ANKRD44, Serine/threonine-protein phosphatase 6 regulatory ankyrin repeat subunit B in Homo sapiens (entries 1 to 151 of 302)

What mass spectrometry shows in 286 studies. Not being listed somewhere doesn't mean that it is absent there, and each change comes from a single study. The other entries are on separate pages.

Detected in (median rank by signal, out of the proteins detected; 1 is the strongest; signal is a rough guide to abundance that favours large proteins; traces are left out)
  CD4+CCR6+ T cells [#480 of 5000 (1 study)]
  memory T cells [#560 of 5500 (1 study)]
  naive T cells [#570 of 5400 (1 study)]
  skin-derived mast cells [#570 of 4100 (1 study)]
  MEL202 R625G-DEG cells [#840 of 7900 (1 study)]
  peripheral blood mononuclear cells [#760 of 5900 (5 studies, 660 to 1800)]
  bone marrow plasma cells [#800 of 5900 (1 study)]
  pleura [#780 of 5500 (1 study)]
  umbilical cord blood [#510 of 2200 (1 study)]
  chronic lymphocytic leukemia cells [#680 of 3800 (3 studies, 550 to 2300)]
  activated CD4+ T cells [#650 of 3400 (1 study)]
  induced regulatory T cells [#650 of 3500 (1 study)]
  thymus [#650 of 3100 (1 study)]
  neutrophils [#720 of 3100 (4 studies, 220 to 860)]
  CD3+ T cells [#730 of 3100 (1 study)]
  SK-MEL-28 cells [#1400 of 11000 (1 study)]
  skin mast cells [#760 of 2900 (1 study)]
  regulatory T cells [#810 of 3100 (1 study)]
  blood neutrophils [#870 of 3500 (10 studies, middle half 770 to 1200)]
  naive B cells [#860 of 3300 (2 studies, 630 to 1100)]
  B cells [#820 of 2900 (3 studies, 580 to 1200)]
  conventional CD4+ T cells [#840 of 3000 (1 study)]
  adipose tissue mast cells [#850 of 3000 (1 study)]
  iPSC-derived microglia [#1300 of 6700 (2 studies, 740 to 1900)]
  CD8+ CAR-T cells [#1300 of 6400 (1 study)]
  CD34+ hematopoietic stem/progenitor cells [#1400 of 7000 (1 study)]
  CD4+ T cells [#1200 of 5200 (4 studies, 750 to 2300)]
  K029A cells [#1400 of 6600 (1 study)]
  OCI-Ly1 cells [#1600 of 7900 (1 study)]
  CD8+ T cells [#910 of 2600 (3 studies, 770 to 1600)]
  T cells [#1100 of 3900 (6 studies, 780 to 2100)]
  EOL-1 cells [#1400 of 5900 (1 study)]
  synovial membrane [#1500 of 7000 (1 study)]
  SD-1 cells [#1500 of 5700 (1 study)]
  monocytes (Homo sapiens with Zika virus) [#1100 of 2800 (1 study)]
  lymphoblastoid cells [#1200 of 3600 (2 studies, 850 to 1500)]
  UPMM3 cells [#1200 of 3200 (1 study)]
  HSB-2 cells [#1200 of 3300 (1 study)]
  macrophages [#1400 of 3900 (1 study)]
  blastocyst [#1700 of 5800 (1 study)]
  A-498 cells [#2000 of 7400 (1 study)]
  low-density neutrophils [#1300 of 3200 (1 study)]
  monocyte-derived macrophages [#1800 of 5700 (7 studies, 1100 to 3700)]
  KG-1 cells [#1800 of 6000 (1 study)]
  OCI-AML5 cells [#1800 of 5900 (1 study)]
  MM.1S cells [#1800 of 5400 (7 studies, 720 to 3600)]
  1321N1 cells [#2600 of 11000 (1 study)]
  monocyte-derived mature dendritic cells (Homo sapiens with Human alphaherpesvirus 2) [#1600 of 3900 (1 study)]
  mature monocyte-derived dendritic cells (Homo sapiens with human herpesvirus 2) [#1600 of 3800 (1 study)]
  ML-2 cells [#1900 of 5800 (1 study)]
  melanoma [#2200 of 7400 (2 studies, 2000 to 2300)]
  Ramos cells [#1900 of 5500 (4 studies, 720 to 2500)]
  CD4+ CAR-T cells [#1800 of 5100 (1 study)]
  monocyte-derived mature dendritic cells (Homo sapiens with Human alphaherpesvirus 1) [#1600 of 3900 (1 study)]
  JeKo-1 cells [#1900 of 5500 (1 study)]
  SIG-M5 cells [#2000 of 5800 (1 study)]
  monocyte-derived mature dendritic cells [#1600 of 3900 (1 study)]
  PL-21 cells [#2000 of 5700 (1 study)]
  PLB-985 cells [#2100 of 5900 (1 study)]
  OCI-AML3 cells [#1900 of 5200 (2 studies, 1400 to 2500)]
  circulating osteoprogenitor cells [#1500 of 2900 (1 study)]
  monocytes [#1500 of 2900 (4 studies, 1000 to 2000)]
  JJN-3 cells [#2500 of 8400 (1 study)]
  OCI-AML2 cells [#2200 of 6100 (1 study)]
  AML cells [#2100 of 5800 (4 studies, 1500 to 3300)]
  SKM-1 cells [#2200 of 6000 (1 study)]
  RPMI-8226 cells [#2200 of 6200 (2 studies, 1900 to 2500)]
  AML blasts [#2200 of 5800 (2 studies, 1800 to 2500)]
  tonsil [#2000 of 5000 (1 study)]
  THP-1 macrophages (Homo sapiens with Vaccinia virus) [#2400 of 7200 (1 study)]
  lymphoma cell lines [#2700 of 9100 (1 study)]
  fibroblasts (Homo sapiens with Murine respirovirus) [#2500 of 7300 (1 study)]
  microglia [#2500 of 7200 (1 study)]
  TEX cells [#2400 of 6800 (1 study)]
  colon [#2200 of 5800 (2 studies, 1100 to 3400)]
  MM6 cells [#2300 of 5900 (1 study)]
  Mono-Mac-6 cells [#2300 of 6000 (1 study)]
  gingival crevicular fluid (Homo sapiens with microbial community) [#1500 of 2500 (1 study)]
  mature monocyte-derived dendritic cells (Homo sapiens with human herpesvirus 1) [#1800 of 3800 (1 study)]
  THP-1 cells (Homo sapiens with Mycobacterium marinum) [#1700 of 3100 (1 study)]
  WM239A cells [#2600 of 7200 (1 study)]
  451Lu cells [#1900 of 4000 (1 study)]
  Burkitt lymphoma tumor [#2100 of 4900 (1 study)]
  mature monocyte-derived dendritic cells [#1900 of 3800 (1 study)]
  peripheral blood AML blasts [#2300 of 5500 (1 study)]
  THP-1 macrophages [#2200 of 4900 (7 studies, 1600 to 3100)]
  bronchoalveolar lavage fluid [#2100 of 4600 (1 study)]
  OCI cells [#1700 of 2900 (1 study)]
  U1 cells (Homo sapiens with Human immunodeficiency virus 1) [#2600 of 6400 (1 study)]
  peripheral blood leukemia cells [#2400 of 5600 (3 studies, 1800 to 2600)]
  cortical organoids [#2400 of 5400 (2 studies, 2200 to 2600)]
  NB4 cells [#2300 of 4900 (2 studies, 1500 to 3000)]
  mesenchymal stem cells [#2700 of 6900 (2 studies, 2300 to 3100)]
  cultured cancer cells [#3000 of 8300 (1 study)]
  acute myeloid leukemia cells [#2200 of 4300 (1 study)]
  kidney tubular epithelial cells [#3200 of 9200 (1 study)]
  leukemic stem/progenitor cells [#3000 of 7800 (1 study)]
  sputum [#1700 of 2600 (1 study)]
  lung [#2900 of 7300 (4 studies, 2000 to 3300)]
  GAMG cells [#3000 of 7400 (1 study)]
  LOUCY cells [#2100 of 3600 (1 study)]
  head and neck squamous cell carcinoma tumor [#3300 of 9200 (1 study)]
  hTERT RPE-1 cells [#3100 of 7800 (2 studies, 3000 to 3100)]
  COR-L24 cells [#3200 of 8500 (1 study)]
  MOLT-16 cells [#2000 of 3400 (1 study)]
  U937 cells [#2800 of 6100 (4 studies, 2000 to 3000)]
  THP-1 cells (Homo sapiens with Semliki Forest virus) [#2500 of 4900 (1 study)]
  SaOS-2 cells [#3000 of 7000 (1 study)]
  UPMD2 cells [#2000 of 3200 (1 study)]
  pancreatic tumor [#3300 of 8200 (2 studies, 3100 to 3400)]
  NCI-H929 cells [#3300 of 8500 (1 study)]
  RKO cells [#2900 of 6700 (2 studies, 2700 to 3200)]
  PEER cells [#2100 of 3400 (1 study)]
  T2 cells [#2500 of 4700 (1 study)]
  iPSC-derived cortical neurons [#2500 of 4600 (1 study)]
  Jurkat cells [#3200 of 7500 (8 studies, middle half 2800 to 5000)]
  HMy2.C1R cells [#3300 of 7700 (1 study)]
  MV4-11 cells [#3100 of 6700 (3 studies, 1700 to 4400)]
  MOLT-4 cells [#3000 of 6100 (1 study)]
  fibroblasts (Homo sapiens with human cytomegalovirus) [#3100 of 6600 (1 study)]
  mobilized peripheral blood CD34+ cells [#3500 of 8300 (1 study)]
  prefrontal cortex [#3500 of 8500 (1 study)]
  ALL-SIL cells [#2200 of 3300 (1 study)]
  patient-derived glioblastoma cells [#2500 of 4100 (1 study)]
  HFFF-TERT fibroblasts [#3300 of 6900 (2 studies, 3200 to 3400)]
  intermediate monocytes [#2500 of 4100 (1 study)]
  tumor-associated macrophages [#2700 of 4700 (2 studies, 1300 to 4100)]
  iPSC-derived macrophages [#2700 of 4500 (4 studies, 1500 to 4700)]
  HFFF-TERT fibroblasts (Homo sapiens with Vaccinia virus) [#3300 of 6900 (2 studies, 3200 to 3500)]
  colorectal tumor [#4000 of 10000 (1 study)]
  MOLM-13 cells [#3500 of 7600 (2 studies, 1900 to 5200)]
  NALM-6 cells [#3600 of 8100 (1 study)]
  lung tumor [#3300 of 6600 (3 studies, 1900 to 3300)]
  D283 Med cells [#4000 of 9600 (1 study)]
  THP-1 cells [#3200 of 6000 (11 studies, middle half 2600 to 3700)]
  SH-SY5Y cells [#3700 of 7500 (9 studies, middle half 2800 to 4400)]
  HL-60 cells [#3200 of 5800 (2 studies, 2800 to 3600)]
  breast tumor [#3500 of 6700 (1 study)]
  2-cell embryo [#3300 of 6100 (1 study)]
  cervical squamous cell carcinoma cells [#3400 of 6300 (1 study)]
  induced neurons [#3800 of 8000 (2 studies, 2900 to 4700)]
  KG-1a cells [#3400 of 6000 (1 study)]
  metastatic pancreatic ductal adenocarcinoma tumor [#3700 of 7000 (1 study)]
  bone marrow mesenchymal stromal cells [#3400 of 5800 (1 study)]
  MNT-1 cells [#3300 of 5800 (2 studies, 2400 to 4300)]
  giant cell tumor of bone cells [#3700 of 7000 (1 study)]
  HFFF-TERT fibroblasts (Homo sapiens with Human betaherpesvirus 5) [#3900 of 7800 (1 study)]
  HEL92.1.7 cells [#3400 of 5800 (1 study)]
  liver [#3400 of 5600 (3 studies, 3000 to 3500)]
  1BR3-hTERT cells [#3900 of 7400 (1 study)]
  UT-7 cells [#3500 of 5900 (1 study)]